Title: Amacr, Alpha-methylacyl-CoA racemase in Mus musculus [O09174]

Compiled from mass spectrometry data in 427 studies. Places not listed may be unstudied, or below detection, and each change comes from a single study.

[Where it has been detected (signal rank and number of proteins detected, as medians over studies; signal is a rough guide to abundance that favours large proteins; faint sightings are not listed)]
  kidney tubules; rank 96 of 6100 (2 studies, 90 to 100)
  3T3-L1 adipocytes; rank 170 of 3000 (1 study)
  kidney; rank 310 of 4600 (29 studies, middle half 180 to 580)
  kidney (Mus musculus with Mouse kidney parvovirus); rank 240 of 2100 (1 study)
  liver; rank 510 of 4500 (97 studies, middle half 390 to 600)
  Hepa 1-6 cells; rank 600 of 6100 (2 studies, 220 to 990)
  primary hepatocytes; rank 550 of 4900 (2 studies, 370 to 720)
  hepatocytes; rank 570 of 3900 (5 studies, 180 to 800)
  MIN6 cells; rank 830 of 8300 (1 study)
  cardiomyocytes; rank 620 of 3900 (2 studies, 600 to 640)
  kidney glomerulus; rank 1100 of 8800 (1 study)
  late 2-cell embryo; rank 940 of 5200 (2 studies, 740 to 1100)
  late 1-cell embryo; rank 980 of 5200 (2 studies, 770 to 1200)
  urine; rank 610 of 2000 (1 study)
  right ventricle; rank 990 of 4800 (4 studies, 940 to 1200)
  left ventricle; rank 990 of 4700 (6 studies, 460 to 1300)
  heart left ventricle; rank 1000 of 4600 (4 studies, 780 to 1100)
  skeletal muscle fibers; rank 650 of 1800 (1 study)
  mini-oocytes; rank 1200 of 6000 (1 study)
  heart infarct border zone; rank 840 of 2900 (1 study)
  NSC-34 cells; rank 1300 of 6300 (1 study)
  type II pneumocytes; rank 680 of 1600 (1 study)
  hepatocellular carcinoma tumor; rank 560 of 1100 (1 study)
  heart; rank 1100 of 3900 (29 studies, middle half 820 to 1400)
  orthotopic ovarian tumor; rank 540 of 930 (1 study)
  MII oocytes; rank 1300 of 5200 (3 studies, 850 to 1600)
  glomerulus; rank 1300 of 5100 (4 studies, 640 to 1500)
  muscle-tendon junction; rank 1100 of 3400 (1 study)
  brown adipose tissue; rank 1300 of 4300 (11 studies, middle half 1100 to 1500)
  oocytes and preimplantation embryos; rank 1000 of 2600 (1 study)
  morula; rank 1100 of 3300 (3 studies, 860 to 1900)
  small intestine epithelium; rank 1300 of 4200 (2 studies, 1000 to 1600)
  4-cell embryo; rank 1200 of 3600 (2 studies, 1100 to 1300)
  C2C12 myotubes; rank 1200 of 3700 (4 studies, 960 to 1300)
  kidney cortex; rank 850 of 1800 (1 study)
  adipose tissue; rank 1600 of 6500 (1 study)
  left atrium; rank 1500 of 5300 (2 studies, 1100 to 1800)
  full-grown oocytes; rank 1300 of 3800 (2 studies, 1000 to 1600)
  8-cell embryo; rank 1400 of 3900 (2 studies, 1200 to 1500)
  cortical thymic epithelial cells; rank 1200 of 2900 (1 study)
  right atrium; rank 1600 of 5500 (2 studies, 1200 to 2100)
  N9 microglia; rank 1800 of 6300 (1 study)
  muscle; rank 1300 of 3500 (2 studies, 880 to 1800)
  oocytes; rank 1400 of 3600 (4 studies, 970 to 3000)
  MH22a cells; rank 1800 of 6300 (1 study)
  hepatoma cells; rank 2200 of 8600 (1 study)
  B16 cells; rank 1800 of 5600 (1 study)
  renal proximal tubule cells; rank 1100 of 2000 (1 study)
  C2C12 cells; rank 1900 of 6100 (2 studies, 1600 to 2200)
  tendon; rank 1400 of 3600 (1 study)
  astrocytes; rank 2100 of 6800 (2 studies, 1400 to 2800)
  primary myoblasts; rank 1800 of 5000 (2 studies, 1600 to 2000)
  soleus muscle; rank 1800 of 4800 (5 studies, 980 to 1800)
  CGR8 cells; rank 2100 of 6000 (1 study)
  olfactory bulb; rank 1400 of 2800 (1 study)
  2-cell embryo; rank 1300 of 2200 (1 study)
  muscle satellite cells; rank 1400 of 2700 (1 study)
  dorsal root ganglion; rank 2500 of 7900 (3 studies, 2100 to 3000)
  abscess interface (Mus musculus with Staphylococcus aureus); rank 1300 of 2200 (1 study)
  diaphragm; rank 2200 of 6100 (1 study)
  spinal cord stem cell cultures; rank 2000 of 4900 (1 study)
  1-cell embryo; rank 1500 of 2500 (1 study)
  NIH-3T3 cells; rank 2200 of 5700 (5 studies, 1500 to 4000)
  brain endothelial cells; rank 2200 of 5500 (3 studies, 1600 to 3700)
  pancreatic cancer organoids; rank 2200 of 5100 (1 study)
  glomeruli; rank 3000 of 9700 (1 study)
  jejunum; rank 2300 of 5400 (3 studies, 1500 to 3500)
  spermatocytes; rank 2600 of 7000 (1 study)
  cortical astrocytes; rank 2500 of 6500 (1 study)
  tenocytes; rank 2500 of 6200 (1 study)
  cortex; rank 2600 of 6700 (1 study)
  spermatogonia; rank 2500 of 5900 (2 studies, 2200 to 2800)
  Y1 cells; rank 1900 of 3400 (1 study)
  testis; rank 2400 of 5500 (8 studies, middle half 1900 to 3000)
  osteoclasts; rank 2000 of 3400 (1 study)
  quadriceps muscle; rank 2200 of 4000 (3 studies, 990 to 2300)
  cancer-associated fibroblasts; rank 2500 of 5500 (1 study)
  retina; rank 2700 of 6100 (5 studies, 1900 to 3200)
  muscle stem cells; rank 2600 of 5900 (2 studies, 2300 to 3000)
  nucleus accumbens; rank 2500 of 5400 (1 study)
  skeletal muscle; rank 2100 of 3800 (9 studies, middle half 1600 to 2200)
  Purkinje cells; rank 1800 of 2600 (1 study)
  subcutaneous adipose tissue; rank 3200 of 8700 (1 study)
  splenic red pulp macrophages; rank 2800 of 6400 (1 study)
  forebrain; rank 3100 of 7600 (1 study)
  gastric epithelial cells; rank 2300 of 4400 (1 study)
  B16-F10 cells; rank 3100 of 7400 (1 study)
  neural retina; rank 2800 of 6200 (2 studies, 2100 to 3600)
  tibialis anterior muscle; rank 2000 of 3000 (1 study)
  aorta; rank 2500 of 4800 (1 study)
  reprogrammed hepatocytes; rank 2300 of 3800 (1 study)
  small intestine; rank 3100 of 6900 (1 study)
  fibroblasts; rank 3400 of 7900 (1 study)
  mesangial cells; rank 2200 of 3500 (1 study)
  visceral adipose tissue; rank 3600 of 8700 (1 study)
  embryonic fibroblasts; rank 3100 of 6700 (15 studies, middle half 2700 to 3700)
  intestine; rank 3000 of 6000 (4 studies, 770 to 5000)
  podocytes; rank 2300 of 3500 (1 study)
  ML-1 cells; rank 3300 of 7100 (1 study)
  round spermatids; rank 3300 of 7000 (1 study)
  midbrain; rank 2800 of 5100 (1 study)
  subcutaneous white adipose tissue; rank 3300 of 6900 (2 studies, 2700 to 3900)
  gastrocnemius muscle; rank 2500 of 4100 (3 studies, 1900 to 2700)
  lung fibroblasts; rank 3400 of 7100 (1 study)
  gonadal adipose tissue; rank 3200 of 6400 (1 study)
  intestinal epithelial cells; rank 3500 of 7300 (1 study)
  epididymal white adipose tissue; rank 3000 of 5500 (4 studies, 2200 to 3600)
  sciatic nerve; rank 3500 of 7000 (3 studies, 2900 to 4600)
  glomerular endothelial cells; rank 2700 of 4000 (1 study)
  colon epithelium (Mus musculus with Citrobacter rodentium); rank 3400 of 6300 (1 study)
  LLC cells; rank 3100 of 5500 (1 study)
  pancreatic islets; rank 3600 of 7200 (4 studies, 2700 to 4000)
  lung adenocarcinoma cells; rank 3200 of 5500 (1 study)
  striatum; rank 3300 of 5700 (3 studies, 2400 to 3500)
  spleen; rank 4000 of 8600 (3 studies, 3300 to 6000)
  naive CD4+ T cells; rank 2900 of 4500 (1 study)
  pericytes; rank 3100 of 5000 (1 study)
  cortical cultures (Mus musculus with Human alphaherpesvirus 1); rank 2800 of 4100 (1 study)
  colon epithelial cells; rank 3800 of 7300 (2 studies, 3700 to 3900)
  immortalized bone marrow-derived macrophages; rank 3500 of 6300 (1 study)
  BV-2 cells; rank 3800 of 7100 (2 studies, 3400 to 4100)
  embryonic stem cells; rank 3400 of 5900 (10 studies, middle half 2900 to 3900)
  pancreatic epithelial cells; rank 3300 of 5400 (1 study)
  skin; rank 3300 of 5400 (2 studies, 1400 to 5200)
  gonadal white adipocytes; rank 4000 of 7600 (1 study)
  thymus; rank 4000 of 7900 (2 studies, 3800 to 4300)
  cerebellum; rank 3700 of 6500 (4 studies, 3500 to 4100)
  cultured hippocampal neurons; rank 3100 of 4400 (1 study)
  Paneth cells; rank 3100 of 4600 (1 study)
  ileum; rank 3600 of 6100 (1 study)
  peritoneal macrophages; rank 3800 of 6800 (1 study)
  Ba/F3 cells; rank 3500 of 5700 (1 study)
  hippocampus; rank 3800 of 6700 (10 studies, middle half 3600 to 4100)
  stomach; rank 4200 of 8000 (2 studies, 3800 to 4500)
  ovary; rank 4100 of 7900 (1 study)
  Paneth cells (Mus musculus with Salmonella enterica); rank 3200 of 4600 (1 study)
  hypothalamus; rank 4000 of 7100 (3 studies, 3600 to 4900)
  paw skin; rank 4000 of 6900 (2 studies, 3500 to 4500)
  prefrontal cortex; rank 3800 of 6300 (2 studies, 3300 to 4400)
  brain; rank 4100 of 6900 (15 studies, middle half 3500 to 4700)
  hippocampal neurons; rank 4200 of 7300 (2 studies, 4000 to 4500)
  liver sinusoidal endothelial cells; rank 4000 of 6500 (1 study)
  lung; rank 4400 of 7900 (7 studies, 2700 to 5300)
  proximal colon; rank 3800 of 5900 (1 study)
  Th2 cells; rank 4200 of 7200 (2 studies, 3600 to 4900)
  colon; rank 4700 of 8800 (3 studies, 1800 to 4900)
  cerebral cortex; rank 4300 of 7000 (5 studies, 3200 to 4400)
  thalamus; rank 4800 of 8800 (1 study)
  B cells; rank 4000 of 6000 (1 study)
  hematopoietic progenitor cells; rank 4200 of 6600 (1 study)
  microglia; rank 4400 of 7200 (4 studies, 4100 to 5000)
  cortical neurons; rank 4400 of 7300 (2 studies, 3700 to 5100)
  thoracic aorta; rank 4700 of 7900 (1 study)
  activated B cells; rank 4700 of 7800 (2 studies, 4600 to 4700)
  J774A.1 cells; rank 4100 of 5900 (1 study)
  distal colon; rank 4100 of 6000 (1 study)
  somites; rank 4700 of 7500 (1 study)
  primary neurons; rank 5200 of 9200 (1 study)
  cardiac outflow tract; rank 4300 of 6200 (1 study)
  CD4+ T cells; rank 4600 of 7200 (2 studies, 4500 to 4800)
  neural progenitor cells; rank 4400 of 6300 (1 study)
  pluripotent stem cells; rank 4700 of 7000 (1 study)
  posterior presomitic mesoderm; rank 4800 of 7400 (1 study)
  CD8+ T cells; rank 4700 of 7100 (5 studies, 2300 to 5000)
  pancreatic cancer cells; rank 4800 of 7100 (1 study)
  pancreas; rank 4900 of 7400 (2 studies, 4800 to 4900)
  anterior presomitic mesoderm; rank 4900 of 7500 (1 study)
  spinal cord macrophages; rank 5400 of 8400 (1 study)

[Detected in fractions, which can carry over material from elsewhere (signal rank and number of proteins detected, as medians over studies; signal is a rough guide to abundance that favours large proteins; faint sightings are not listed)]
  kidney, mitochondria; rank 88 of 1100 (2 studies, 30 to 140)
  kidney, nuclear extract; rank 300 of 7200 (1 study)
  liver, mitochondria; rank 170 of 1600 (9 studies, middle half 110 to 190)
  kidney, extracted fraction; rank 280 of 2300 (1 study)
  liver, cytoplasm; rank 520 of 6600 (1 study)
  tail tendon, soluble fraction; rank 340 of 2600 (1 study)
  heart, mitochondria; rank 280 of 1800 (2 studies, 150 to 420)
  liver, nuclear extract; rank 580 of 6500 (1 study)
  primary hepatocytes, insoluble fraction; rank 380 of 2200 (1 study)
  kidney tubular epithelial cells, mitochondria; rank 320 of 1400 (1 study)
  brown adipose tissue, mitochondria; rank 560 of 4300 (1 study)
  liver, extracellular vesicles; rank 330 of 1400 (1 study)
  primary hepatocytes, culture medium; rank 500 of 2900 (1 study)
  liver, membranes; rank 590 of 3500 (1 study)
  heart left ventricle, soluble fraction; rank 840 of 3800 (1 study)
  liver, post-nuclear supernatant; rank 920 of 3800 (1 study)
  heart, membranes; rank 1100 of 4900 (1 study)
  brain microvessels, microvascular fragments; rank 2000 of 9100 (1 study)
  C2C12 cells, cytoplasm; rank 2000 of 6900 (1 study)

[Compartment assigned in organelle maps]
  peroxisome; E14TG2a cells

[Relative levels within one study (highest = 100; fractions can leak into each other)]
  kidney mitochondria 100, liver mitochondria 43, heart mitochondria 4, brown adipose tissue mitochondria 3
  right ventricle 100, left ventricle 98, left atrium 36, right atrium 28
  kidney 100, liver 74, lung 66, heart 49, down to spleen 38
  kidney 100, liver 35, brain 9
  kidney 100, lung 1, spleen 1
  morula 100, 4-cell embryo 93, 8-cell embryo 90, late 2-cell embryo 88, down to blastocyst 42
  BV-2 cells 100, microglia 27, cultured microglia 19
  kidney 100, liver 34, brain 10
  kidney 100, liver 60, heart 48, skeletal muscle 14, down to brain 6
  dorsal root ganglion 100, sciatic nerve 75, paw skin 55, dorsal spinal cord 34

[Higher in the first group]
  splenic CD23+ B cells from mice, purified and stimulated in vitro; TLR9 ligand added vs none, in wild-type B cells stimulated with anti-IgM and anti-CD40: 1.4x (n=4)
  splenic CD23+ B cells from mice, purified and stimulated in vitro; TLR9 ligand added vs none, in Rock1 knockout B cells stimulated with anti-IgM and anti-CD40: 1.4x (n=4)
  biceps femoris muscle of young mice; voluntary wheel running vs sedentary, female mice at ZT4: 1.5x (n=3)
  brain of C57BL/6J mice; 4 weeks vs 1 week of age: 1.8x (n=9)
  brown adipose tissue of mice; 12 weeks high-fat diet vs chow diet, in wild type: 1.5x (n=4)
  cecum of adult female C57BL/6J mice; germ-free vs conventional microbiota: 4.9x (n=7)
  mouse embryonic fibroblasts and early iPSC colonies during reprogramming with Yamanaka factors; CYLD-deficient vs wild-type, day 3 of reprogramming: 1.7x (n=3)
  mouse embryonic fibroblasts and early iPSC colonies during reprogramming with Yamanaka factors; CYLD-deficient vs wild-type, day 4 of reprogramming: 1.7x (n=3)
  female 1.8 XX mouse embryonic stem cells; XO vs XX wild type: 1.5x (n=6)
  mouse EPP2 pancreatic cancer cells with doxycycline-induced Cas9; Ctu1 knockout vs control, both with 50 nM rapamycin: 1.5x (n=5)
  gastrocnemius muscle of adult male mice; COX10 knockout vs wild type: 2.9x (n=3)
  mouse HL-1 cardiomyocyte cells; hypoxia (10% O2) 48 h vs normoxia: 2.2x (n=3)
  mini-gut organoids grown from mouse Lgr5+ intestinal stem cells in Matrigel; differentiated enterocyte-like state (Wnt inhibition with IWP-2) vs crypt-like state (Wnt stimulation with CHIR99021): 3.3x (n=3)
  mini-gut organoids grown in Matrigel from mouse Lgr5+ intestinal stem cells; differentiated (Wnt inhibition, IWP-2) vs crypt-like (Wnt stimulation, CHIR99021): 3.4x (n=3)
  kidney of C57BL/6J mice; 4 weeks vs 1 week of age: 2.5x (n=10)
  cytoplasmic fraction of livers from 3-month-old C57BL/6 mice; hepatocyte-specific Atg7 knockout vs control: 1.6x
  cytoplasmic fraction of livers from 3-month-old C57BL/6 mice; hepatocyte Atg7 knockout with p62 S351A vs control: 1.8x
  cytoplasmic fraction of livers from 3-month-old C57BL/6 mice; hepatocyte Atg7 knockout with p62 T352A vs control: 1.8x
  oocytes isolated from mouse ovaries; postnatal day 5 vs day 2: 2.2x (n=6)
  pancreatic islets of female mice; beta-cell Vps41 knockout vs floxed control: 1.7x (n=3)
  subcutaneous white adipose tissue of male C57BL/6J mice; cold (5 °C) vs thermoneutral (30 °C), 3 weeks: 2.7x (n=5)

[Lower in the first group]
  primary B cells from mouse lymph nodes, activated in culture; LPS + IL-4 stimulation vs naive: 2.4x (n=3)
  primary B cells from mouse lymph nodes; activated vs naive: 1.7x (n=3)
  B cells purified from lymph nodes of adult C57BL/6 mice; anti-CD40 (40 h) vs naive: 1.9x (n=3)
  B cells purified from lymph nodes of adult C57BL/6 mice; anti-CD40 + IL-4 (40 h) vs naive: 1.8x (n=3)
  B cells purified from lymph nodes of adult C57BL/6 mice; anti-IgM (40 h) vs naive: 1.7x (n=3)
  B cells purified from lymph nodes of adult C57BL/6 mice; anti-IgM + IL-4 (40 h) vs naive: 1.6x (n=3)
  blastocysts from C57BL/6J female x PWK/PhJ male mice, cultured in vitro from 8-cell embryos vs full-grown oocytes of C57BL/6J female mice; blastocyst vs full-grown oocyte: 35x (n=2)
  membrane fraction of bone marrow cells from INR leukemic mice co-cultured with bone marrow endothelial cells; Compound 27 Elovl1 inhibitor (7 days) vs vehicle: 2.4x (n=3)
  interscapular brown adipose tissue of mice; high-fat diet vs normal chow diet: 1.4x (n=4)
  mouse embryonic fibroblasts and early iPSC colonies during reprogramming with Yamanaka factors; day 3 vs day 0 of reprogramming, wild-type: 1.9x (n=3)
  mouse embryonic fibroblasts and early iPSC colonies during reprogramming with Yamanaka factors; day 3 vs day 0 of reprogramming, CYLD-deficient: 2.3x (n=3)
  mouse embryonic stem cells (E14TG2a) differentiated towards epiblast-like cells; 24 h of epiblast-like cell induction vs untreated: 2.1x (n=4)
  mouse embryonic stem cells (E14TG2a) differentiated towards epiblast-like cells; 48 h of epiblast-like cell induction vs untreated: 4.1x (n=4)
  mouse embryonic stem cells (E14TG2a) differentiated towards epiblast-like cells; 72 h of epiblast-like cell induction vs untreated: 4.3x (n=4)
  epiblast-like cells differentiated for 48 h from mouse J1 embryonic stem cells vs naive mouse J1 embryonic stem cells cultured in 2i/LIF; epiblast-like cells (48 h differentiation) vs naive embryonic stem cells, both wild type: 3.5x (n=3)
  mouse embryonic stem cell-derived gastruloids; 72 h vs 0 h: quantified only in 0 h (n=3)
  mouse embryonic stem cell-derived gastruloids; 96 h vs 0 h: 1.7x (n=3)
  mouse embryonic stem cell-derived gastruloids; 120 h vs 0 h: quantified only in 0 h (n=3)
  hearts of 26-day-old Bud23 fl/fl mice; Bud23 knockout (Mck-Cre) vs Cre-negative littermate control: 2x (n=3)
  kidney of adult mice; unilateral ureteral obstruction vs sham operation: 9.3x (n=5)
  oocyte-like cells (mini-oocytes) induced in culture from mouse embryonic stem cells vs fully grown oocytes collected from ovaries of mice; 8F mini-oocytes (day 21) vs in vivo fully grown oocytes: 1.6x (n=3)
  mouse NIH-3T3 fibroblasts; valinomycin vs vehicle: quantified only in DMSO control (n=3)
  back skin of adult mice; imiquimod with vehicle gel vs vehicle gel only: 1.5x (n=6)
  testis of 11-month-old male mice; human aromatase overexpression (AROM+) vs wild type: 3.1x (n=3)

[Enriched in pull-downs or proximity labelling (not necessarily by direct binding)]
  anti-FLAG pull-downs from cultured mouse primary neurons; FLAG-Egr1-uORF pull-down vs NIF control pull-down, without cLTP: 4.5x (n=3)
  anti-FLAG pull-downs from cultured mouse primary neurons; FLAG-Egr1-uORF pull-down vs NIF control pull-down, with 1 h cLTP: 4.7x (n=3)

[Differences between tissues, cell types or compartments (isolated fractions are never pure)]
  Mus musculus; abscess interface vs cortex, 10 days post infection: quantified only in Cortex 10 dpi (n=2)
  Mus musculus; cTECs vs mTECs: 1.4x higher (n=3)
  Mus musculus; dorsal spinal cord vs dorsal root ganglia: 2.9x lower (n=6)
  Mus musculus mitochondria; heart vs skeletal muscle mitochondria, fed: 23x higher (n=5)
  Mus musculus; kidney vs brain: 11x higher (n=2)
  Mus musculus; kidney vs brain: 9.7x higher (n=2)
  Mus musculus nuclear extract; kidney vs liver, ZT4: 1.9x higher (n=3)
  Mus musculus nuclear extract; kidney vs liver, ZT7: 5x higher (n=3)
  Mus musculus; abscess vs cortex, 4 days post infection: 3.9x lower (n=3)
  Mus musculus; abscess vs cortex, 10 days post infection: quantified only in Cortex 10 dpi (n=2)
  heart tissue of mice; left atrium vs left ventricle: 2.7x lower (n=3)
  Mus musculus mitochondria; liver vs heart: 11x higher (n=5)
  Mus musculus; liver vs kidney: 1.4x lower (n=4)
  Mus musculus; liver vs brain: 3.8x higher (n=2)
  Mus musculus; liver vs brain: 3.3x higher (n=2)
  Mus musculus; lung vs kidney: 920x lower (n=3)
  Mus musculus membranes; lung vs liver: quantified only in Liver untreated (n=3)
  Mus musculus nuclear extract; lung vs liver, ZT7: 9.5x lower (n=3)
  Mus musculus nuclear extract; lung vs liver, ZT10: 11x lower (n=3)
  Mus musculus; outer nuclear layer vs photoreceptor segments, in control mice: 3.7x lower (n=6)
  heart tissue of mice; right atrium vs right ventricle: 3.6x lower (n=3)
  Mus musculus; epithelial cell-enriched fraction vs whole jejunum tissue: 1.8x higher (n=9)

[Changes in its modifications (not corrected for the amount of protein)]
  S39 phosphorylation (O09174): ULK1/ULK2 double knockout mouse embryonic fibroblasts; HBSS starvation (1 h) vs fed DMEM, in ULK1-re-expressing cells: 1.7x higher (n=5)
  S39 phosphorylation (O09174): liver of mice; long-acting glucagon analogue vs vehicle, chow diet: 2.4x higher (n=4)
  S39 phosphorylation (O09174): liver of mice; long-acting glucagon analogue vs vehicle, wild type on high-fat diet: 4x higher (n=4)